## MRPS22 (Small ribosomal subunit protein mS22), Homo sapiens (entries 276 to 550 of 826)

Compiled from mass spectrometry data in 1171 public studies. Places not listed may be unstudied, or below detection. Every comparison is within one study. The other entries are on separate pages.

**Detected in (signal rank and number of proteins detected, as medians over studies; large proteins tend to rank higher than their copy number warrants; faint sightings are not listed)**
- induced neurons [rank 1800 of 7000 (4 studies, 1300 to 2700)]
- PC-3 and PC-3M cells [rank 1100 of 2600 (1 study)]
- 451Lu cells [rank 1400 of 4000 (1 study)]
- U2OS cells [rank 1500 of 4800 (20 studies, middle half 1300 to 1700)]
- kidney tubules [rank 1500 of 5000 (1 study)]
- CHLA-266 cells [rank 1100 of 2700 (1 study)]
- SK-N-SH cells (Homo sapiens with West Nile virus) [rank 1200 of 3200 (1 study)]
- MIA PaCa-2 cells [rank 1700 of 6100 (9 studies, middle half 1600 to 1800)]
- osteosarcoma cells [rank 1800 of 7100 (1 study)]
- Merkel cell carcinoma xenograft tumor (Homo sapiens with Mus musculus) [rank 2300 of 11000 (1 study)]
- SCC61 cells [rank 1300 of 3300 (1 study)]
- DAOY cells [rank 1700 of 5900 (2 studies, 1100 to 2300)]
- MNT-1 cells [rank 1700 of 5800 (2 studies, 1100 to 2300)]
- A549 cells (Homo sapiens with Influenza B virus) [rank 1600 of 5300 (1 study)]
- MM6 cells [rank 1700 of 5900 (1 study)]
- cholangiocytes [rank 1900 of 7500 (1 study)]
- Huh1 cells [rank 1700 of 5900 (2 studies, 1300 to 2100)]
- SK-N-SH cells (Homo sapiens with Japanese encephalitis virus) [rank 1300 of 3200 (1 study)]
- OCI-AML2 cells [rank 1600 of 5200 (2 studies, 1400 to 1800)]
- Calu-3 cells (Homo sapiens with Severe acute respiratory syndrome coronavirus 2) [rank 1900 of 7400 (4 studies, 1400 to 2600)]
- GAMG cells [rank 1900 of 7000 (2 studies, 1600 to 2200)]
- AMO-1 cells [rank 1400 of 3900 (2 studies, 1200 to 1600)]
- HUVEC-CS cells [rank 1700 of 5900 (1 study)]
- peripheral blood leukemia cells [rank 1700 of 5600 (3 studies, 1600 to 1700)]
- trophectoderm-like cells [rank 2100 of 8600 (1 study)]
- MDA-MB-231 cells [rank 1600 of 4800 (32 studies, middle half 1400 to 1800)]
- coronary artery endothelial cells [rank 1500 of 4700 (3 studies, 1300 to 2600)]
- glioblastoma stem cells [rank 1200 of 2900 (2 studies, 840 to 1600)]
- HFFF2 cells [rank 1800 of 6700 (1 study)]
- AML cells [rank 1700 of 5800 (4 studies, 1200 to 2600)]
- giant cell tumor of bone cells [rank 1900 of 7000 (1 study)]
- lymphoblastoid cells [rank 1400 of 3600 (2 studies, 980 to 1700)]
- iPSC-derived podocytes [rank 1300 of 3400 (1 study)]
- EBC-1 cells [rank 1600 of 5000 (2 studies, 1000 to 2200)]
- peripheral blood AML blasts [rank 1700 of 5500 (1 study)]
- cancer-associated fibroblasts [rank 1900 of 6700 (2 studies, 1700 to 2000)]
- HK-2 cells (Homo sapiens with Severe acute respiratory syndrome coronavirus 2) [rank 1500 of 4300 (1 study)]
- BT-549 cells [rank 1700 of 5900 (4 studies, 1100 to 2200)]
- KG-1 cells [rank 1800 of 6000 (1 study)]
- Ishikawa cells [rank 1700 of 5400 (2 studies, 1500 to 1800)]
- SK-N-BE(2)-C cells [rank 1600 of 4700 (1 study)]
- Capan-2 cells [rank 1600 of 4900 (1 study)]
- ACHN cells [rank 1300 of 3400 (1 study)]
- U1 cells (Homo sapiens with Human immunodeficiency virus 1) [rank 1800 of 6400 (1 study)]
- SW48 cells [rank 1300 of 3400 (1 study)]
- NB4 cells [rank 1600 of 4900 (2 studies, 1500 to 1700)]
- JJN-3 cells [rank 2100 of 8400 (1 study)]
- aortic endothelial cells [rank 1800 of 6100 (2 studies, 1300 to 2300)]
- mesenchymal stem cells [rank 1800 of 6300 (3 studies, 1300 to 2700)]
- skin organoid epidermis [rank 1900 of 7100 (1 study)]
- ML-2 cells [rank 1800 of 5800 (1 study)]
- CCRF-CEM cells [rank 1400 of 3600 (1 study)]
- U251 cells [rank 1700 of 5400 (3 studies, 1400 to 1800)]
- PC-3 cells [rank 1800 of 5800 (10 studies, middle half 1200 to 2100)]
- A431/CCKBR cells [rank 1400 of 3500 (1 study)]
- U-87 MG cells [rank 2000 of 7400 (3 studies, 1900 to 2500)]
- NCI-H292 cells [rank 1000 of 2000 (1 study)]
- skeletal muscle [rank 1400 of 3700 (6 studies, 1000 to 2900)]
- iPSC-derived cardioids [rank 1600 of 4600 (1 study)]
- choroid plexus organoids [rank 1900 of 6300 (1 study)]
- SK-HEP-1 cells [rank 1400 of 3600 (1 study)]
- PNT1A cells [rank 1700 of 5300 (1 study)]
- OCI-AML5 cells [rank 1800 of 5900 (1 study)]
- WaGa cells (Homo sapiens with Merkel cell polyomavirus) [rank 1500 of 4200 (1 study)]
- ERα-CALUX cells [rank 1600 of 4700 (1 study)]
- hepatocyte-like cells [rank 1300 of 3300 (1 study)]
- brown adipocytes [rank 1300 of 3100 (1 study)]
- SNU-387 cells [rank 1900 of 6300 (2 studies)]
- NCI-H660 cells [rank 2300 of 9500 (1 study)]
- endothelial cells [rank 1600 of 4300 (1 study)]
- ECRF24 cells [rank 1400 of 3300 (1 study)]
- fibroblasts (Homo sapiens with human cytomegalovirus) [rank 1900 of 6600 (1 study)]
- HEL92.1.7 cells [rank 1800 of 5800 (1 study)]
- tumor [rank 1900 of 6200 (1 study)]
- HCCLM3 cells [rank 1800 of 5800 (1 study)]
- MDA-MB-415 cells [rank 1500 of 4000 (1 study)]
- PEER cells [rank 1400 of 3400 (1 study)]
- microglia [rank 2000 of 7200 (1 study)]
- ES-2 cells [rank 1700 of 4800 (1 study)]
- CD34+ bone marrow cells [rank 1500 of 4100 (1 study)]
- HMy2.C1R cells [rank 2100 of 7700 (1 study)]
- NIH:OVCAR-3 cells [rank 1700 of 4900 (1 study)]
- lentoid bodies [rank 2200 of 8700 (1 study)]
- Ewing sarcoma xenograft tumors (Homo sapiens with Mus musculus) [rank 1800 of 5600 (1 study)]
- A-498 cells [rank 1800 of 5300 (2 studies, 1700 to 1800)]
- astrocytes (Homo sapiens with Human immunodeficiency virus 1 with Severe acute respiratory syndrome coronavirus 2) [rank 1800 of 5600 (1 study)]
- organotypic epidermis [rank 2000 of 6700 (1 study)]
- DU145 cells [rank 1900 of 6200 (2 studies, 1200 to 2700)]
- HEK293T cells (Homo sapiens with Severe acute respiratory syndrome coronavirus 2) [rank 1800 of 5200 (1 study)]
- MV4-11 cells [rank 2000 of 6300 (6 studies, 1400 to 2200)]
- DLD-1 cells [rank 1600 of 4200 (8 studies, middle half 1500 to 1700)]
- AML blasts [rank 1900 of 5800 (2 studies, 1700 to 2000)]
- keratinocytes [rank 1600 of 4200 (4 studies, 1100 to 1800)]
- OVSAHO cells [rank 1700 of 5000 (1 study)]
- pancreatic neuroendocrine neoplasm [rank 2100 of 7000 (1 study)]
- MDA-MB-231-LM2 cells [rank 1900 of 5600 (1 study)]
- pancreatic duct-like organoids [rank 1800 of 5200 (2 studies, 1700 to 1800)]
- LN-229 cells [rank 1300 of 2900 (1 study)]
- iPSC-derived neural cells [rank 2300 of 8300 (1 study)]
- Caki-1 cells [rank 1400 of 3400 (1 study)]
- IGROV1 cells [rank 1800 of 5200 (1 study)]
- granulosa cells [rank 1600 of 4000 (4 studies, 1400 to 2200)]
- ALL-SIL cells [rank 1400 of 3300 (1 study)]
- SQ20B cells [rank 1400 of 3200 (1 study)]
- trophectoderm stem cells [rank 1400 of 3000 (1 study)]
- iPSC-derived neurons [rank 2100 of 6800 (6 studies, 1100 to 3500)]
- RPMI-8226 cells [rank 1800 of 4900 (3 studies, 1000 to 2100)]
- RT-112 cells [rank 1300 of 2600 (1 study)]
- OMM2.5 cells [rank 1500 of 3400 (1 study)]
- adipocytes [rank 1500 of 3700 (2 studies, 1000 to 2100)]
- MUTZ-3 cells [rank 1600 of 4200 (1 study)]
- OE33 cells [rank 1700 of 4600 (2 studies)]
- SGBS preadipocytes [rank 1300 of 2600 (1 study)]
- iPS cells [rank 1600 of 3800 (4 studies, 1400 to 2000)]
- RPE1 cells [rank 1600 of 3800 (4 studies, 1200 to 1900)]
- LP-1 cells [rank 2300 of 8100 (1 study)]
- H4 neuroglioma cells [rank 1500 of 3500 (1 study)]
- AsPC-1 cells [rank 1600 of 4000 (3 studies, 1500 to 2000)]
- esophagus [rank 2000 of 5800 (3 studies, 1100 to 2200)]
- C3A cells [rank 1500 of 3400 (1 study)]
- brainstem organoids [rank 1400 of 3000 (1 study)]
- brain endothelial cells [rank 2400 of 8500 (1 study)]
- podocytes [rank 1300 of 2700 (2 studies, 1100 to 1500)]
- type 2 skeletal muscle fibers [rank 1100 of 1900 (1 study)]
- lung adenocarcinoma cells [rank 2200 of 7100 (2 studies, 880 to 3500)]
- transplanted colon organoids [rank 1800 of 4700 (1 study)]
- iPSC-derived midbrain dopaminergic neurons [rank 2100 of 6800 (2 studies, 2100 to 2200)]
- HSB-2 cells [rank 1500 of 3300 (1 study)]
- SK-N-BE(2) cells (Homo sapiens with Human alphaherpesvirus 3) [rank 2000 of 5600 (1 study)]
- liver sinusoidal endothelial cells [rank 2200 of 6800 (1 study)]
- MOLT-16 cells [rank 1500 of 3400 (1 study)]
- medulloblastoma [rank 2300 of 7700 (2 studies, 2100 to 2500)]
- iPSC-derived astrocytes (Homo sapiens with JC polyomavirus) [rank 2300 of 7600 (1 study)]
- THP-1 cells [rank 1900 of 5100 (15 studies, middle half 1500 to 2000)]
- endothelial colony forming cells [rank 2400 of 8300 (1 study)]
- P12-ICHIKAWA cells [rank 1500 of 3300 (1 study)]
- iPSC-derived neuronal cells [rank 2300 of 7600 (1 study)]
- kidney [rank 1500 of 3100 (8 studies, middle half 1300 to 1600)]
- SCaBER cells [rank 1900 of 5400 (1 study)]
- primary hepatocytes [rank 1900 of 5400 (2 studies, 1500 to 2400)]
- hepatic progenitor cells [rank 1500 of 3400 (1 study)]
- bone marrow mesenchymal stem cells [rank 2000 of 5500 (2 studies, 1800 to 2100)]
- left ventricle myocardium [rank 1400 of 2700 (2 studies, 970 to 1800)]
- H1975 cells [rank 1500 of 3000 (1 study)]
- midbrain organoids [rank 2100 of 6300 (1 study)]
- placenta barrier model [rank 2200 of 7000 (1 study)]
- ileum [rank 1600 of 3500 (1 study)]
- TIG-3 cells [rank 2200 of 6700 (1 study)]
- KGN cells [rank 1700 of 4100 (3 studies, 1600 to 1900)]
- astrocytes (Homo sapiens with Severe acute respiratory syndrome coronavirus 2) [rank 2000 of 5600 (1 study)]
- Burkitt lymphoma tumor [rank 1900 of 4900 (1 study)]
- astrocytes [rank 2000 of 5600 (1 study)]
- neurons [rank 2000 of 5800 (1 study)]
- HPAF-II cells [rank 1700 of 3800 (2 studies, 1500 to 1900)]
- pancreatic β-like cell spheroids [rank 1300 of 2400 (1 study)]
- Caki-2 cells [rank 1500 of 3300 (1 study)]
- double-positive cells [rank 2100 of 5800 (1 study)]
- umbilical vein endothelial cells [rank 2000 of 5600 (4 studies, 1500 to 2300)]
- VCaP cells [rank 2100 of 6300 (2 studies, 1500 to 2800)]
- BT40 cells [rank 1800 of 4600 (1 study)]
- lung endothelial cells [rank 2500 of 8500 (1 study)]
- ovarian tumor [rank 2300 of 7300 (3 studies, 2000 to 3100)]
- HBEC3-KT cells [rank 1800 of 4600 (1 study)]
- UPMD2 cells [rank 1500 of 3200 (1 study)]
- Mono-Mac-6 cells [rank 2100 of 6000 (1 study)]
- MelJuSo cells [rank 1900 of 5000 (2 studies, 1500 to 2400)]
- COR-L24 cells [rank 2500 of 8500 (1 study)]
- skeletal muscle fibers [rank 1200 of 2000 (3 studies, 1100 to 1400)]
- HFFF-TERT fibroblasts (Homo sapiens with Human betaherpesvirus 5) [rank 2300 of 7000 (2 studies, 1300 to 3300)]
- adrenal medulla [rank 1300 of 2400 (1 study)]
- WM-266-4 cells [rank 1400 of 2500 (1 study)]
- skin-derived mast cells [rank 1700 of 4100 (1 study)]
- jejunal enterocytes [rank 2200 of 6200 (1 study)]
- intracellular in epithelial cells (Pseudomonas aeruginosa with Homo sapiens) [rank 1800 of 4200 (1 study)]
- HepaRG cells [rank 1300 of 2200 (3 studies, 1200 to 1500)]
- blastocyst [rank 2100 of 5800 (1 study)]
- HFF-1 cells [rank 2000 of 5400 (3 studies, 1800 to 2400)]
- MOLT-4 cells [rank 2100 of 5600 (2 studies, 1600 to 2500)]
- THP-1 cells (Homo sapiens with Semliki Forest virus) [rank 2000 of 4900 (1 study)]
- JeKo-1 cells [rank 2100 of 5500 (1 study)]
- breast tumor [rank 1800 of 4100 (7 studies, 680 to 2300)]
- differentiated neurons [rank 1600 of 3200 (1 study)]
- hTERT-BJ-5ta fibroblasts [rank 1300 of 2300 (1 study)]
- cervical squamous cell carcinoma cells [rank 2200 of 6300 (1 study)]
- K029A cells [rank 2300 of 6600 (1 study)]
- medulloblastoma tumor [rank 2600 of 8300 (1 study)]
- fibroblasts [rank 2300 of 6800 (5 studies, 1000 to 3300)]
- UMRC-2 cells [rank 1400 of 2400 (1 study)]
- KARPAS-45 cells [rank 1600 of 3400 (1 study)]
- embryoid bodies [rank 2400 of 7200 (1 study)]
- urinary bladder [rank 1900 of 4600 (1 study)]
- KURAMOCHI cells [rank 2000 of 5100 (1 study)]
- type 1 skeletal muscle fibers [rank 1200 of 1900 (1 study)]
- U937 cells [rank 2100 of 5400 (6 studies, 1900 to 2400)]
- liver spheroids [rank 2200 of 5900 (1 study)]
- kidney endothelial cells [rank 2600 of 8500 (1 study)]
- NCI-H838 cells [rank 1600 of 3100 (1 study)]
- cultured breast cell line [rank 2400 of 6900 (1 study)]
- CD4+CCR6+ T cells [rank 2000 of 5000 (1 study)]
- kidney cortex [rank 1900 of 4600 (2 studies, 1900 to 2000)]
- HEL cells [rank 2100 of 5500 (1 study)]
- gingival fibroblasts (Homo sapiens with Human alphaherpesvirus 1) [rank 2100 of 5200 (1 study)]
- SiHa cells (Homo sapiens with Human papillomavirus type 16) [rank 1800 of 3900 (1 study)]
- jejunal enteroids [rank 2300 of 6700 (1 study)]
- osteoblasts [rank 2400 of 7100 (1 study)]
- iPSC-derived retinal pigment epithelium [rank 2500 of 7600 (1 study)]
- A549-ACE2 cells (Homo sapiens with Severe acute respiratory syndrome-related coronavirus) [rank 2200 of 5700 (1 study)]
- dermal lymphatic endothelial cells [rank 2000 of 4600 (1 study)]
- colorectal tumor [rank 1800 of 4000 (5 studies, 1800 to 2800)]
- HFF cells infected with parasites (Toxoplasma gondii with Homo sapiens) [rank 1800 of 4000 (1 study)]
- cardiac endothelial cells [rank 2700 of 8400 (1 study)]
- LM2 cells [rank 2500 of 7400 (1 study)]
- BJ-5ta cells [rank 2300 of 6400 (1 study)]
- RCC4 cells [rank 2300 of 6300 (1 study)]
- HFFF-TERT fibroblasts (Homo sapiens with Vaccinia virus) [rank 2400 of 6900 (2 studies, 2300 to 2600)]
- hepatocyte spheroids [rank 1700 of 3200 (3 studies, 1500 to 2200)]
- adrenal gland [rank 2400 of 6900 (2 studies, 2100 to 2700)]
- bone marrow stromal stem cells [rank 1800 of 3700 (1 study)]
- RERF-LC-KJ cells [rank 1700 of 3300 (1 study)]
- OCI-AML3 cells [rank 1900 of 4300 (3 studies, 1200 to 2100)]
- HFFF-TERT fibroblasts [rank 2400 of 6900 (2 studies, 2300 to 2500)]
- neuroblastoma cells [rank 1500 of 2700 (2 studies, 940 to 2100)]
- SU-DIPGXIII cells [rank 1500 of 2600 (1 study)]
- pancreatic cancer cell lines [rank 1700 of 3500 (1 study)]
- SUP-T1 cells [rank 1500 of 2700 (2 studies, 1500 to 1600)]
- AGS cells [rank 2200 of 5300 (3 studies, 1900 to 2500)]
- pancreas [rank 2300 of 6200 (3 studies, 2000 to 3100)]
- H9 embryonic stem cells [rank 2000 of 4600 (1 study)]
- WPMY-1 cells [rank 1600 of 3100 (1 study)]
- CD34+ hematopoietic stem/progenitor cells [rank 2500 of 7000 (1 study)]
- fibroblasts (Homo sapiens with Murine respirovirus) [rank 2500 of 7300 (1 study)]
- CaOV3 cells [rank 2100 of 5000 (1 study)]
- bile duct [rank 2000 of 4600 (1 study)]
- telencephalic organoids [rank 2300 of 5900 (1 study)]
- monocyte-derived macrophages [rank 2300 of 5700 (6 studies, 940 to 2900)]
- liver endothelial cells [rank 2800 of 8400 (1 study)]
- NCI-H2030 cells [rank 2300 of 5600 (2 studies, 2100 to 2400)]
- retinal pigment epithelium [rank 2600 of 7100 (1 study)]
- anterior lens capsule [rank 2200 of 5500 (1 study)]
- cerebral organoids [rank 2400 of 6500 (6 studies, 1700 to 3600)]
- HPB-ALL cells [rank 1700 of 3200 (1 study)]
- colon mucosa [rank 1900 of 3700 (4 studies, 1400 to 2000)]
- SW1710 cells [rank 1500 of 2500 (1 study)]
- alveolar type 2 epithelial cells [rank 1500 of 2600 (1 study)]
- Ewing sarcoma cells [rank 2600 of 7300 (1 study)]
- RS4;11 cells [rank 2300 of 5800 (1 study)]
- rectal cancer [rank 1900 of 4000 (1 study)]
- NUGC cells [rank 1500 of 2200 (1 study)]
- BxPC-3 cells [rank 1800 of 3400 (2 studies)]
- neuroepithelial stem cells [rank 1800 of 3200 (1 study)]
- Hs 766T cells [rank 1500 of 2400 (2 studies, 1500 to 1600)]
- ovarian carcinoma [rank 2000 of 4400 (1 study)]
- ARPE-19 cells [rank 2500 of 6600 (2 studies, 2100 to 2900)]
- liver metastasis [rank 2600 of 7000 (1 study)]
- bronchoalveolar lavage fluid [rank 2100 of 4600 (1 study)]
- coronary artery smooth muscle cells [rank 1900 of 3600 (2 studies, 1500 to 2300)]
- prostate cancer organoids [rank 2600 of 7100 (1 study)]
- QH cells [rank 1900 of 3500 (1 study)]
- Purkinje cells [rank 1800 of 3400 (1 study)]
- iPSC-derived dopaminergic neurons [rank 2900 of 8800 (1 study)]
- brain microvascular endothelial cells [rank 2200 of 4900 (5 studies, 1800 to 3100)]
- olfactory neuroepithelial cells [rank 1700 of 2900 (1 study)]
- OPM-2 cells [rank 2800 of 8100 (1 study)]
- HGEK-16 gingival keratinocytes [rank 1700 of 3100 (1 study)]
- RPTEC/TERT1 cells [rank 1800 of 3300 (2 studies)]
- NCI-H1568 cells [rank 2700 of 7200 (1 study)]
- patient-derived glioblastoma cells [rank 2000 of 4100 (1 study)]
- Caco-2 cells [rank 2300 of 5200 (5 studies, 1100 to 3300)]
- colon [rank 2100 of 4400 (6 studies, 1200 to 2600)]
- iPSC-derived cardiomyocyte differentiation culture [rank 2100 of 4400 (1 study)]
- lung [rank 2700 of 7300 (4 studies, 1600 to 4300)]
- KBM-7 cells [rank 2800 of 7500 (1 study)]
- UT-7 cells [rank 2400 of 5900 (1 study)]
- internal thoracic artery endothelial cells [rank 1700 of 3000 (1 study)]
- exocrine pancreas parenchyma [rank 2500 of 5900 (1 study)]